TG O-18:0_18:1_20:4

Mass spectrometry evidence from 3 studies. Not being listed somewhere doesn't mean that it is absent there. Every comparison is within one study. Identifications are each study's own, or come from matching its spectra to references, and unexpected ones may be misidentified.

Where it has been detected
* blood plasma (Mus musculus): 1 study
* liver (Mus musculus): 1 study
* pancreatic tumor cancer cells (Mus musculus): 1 study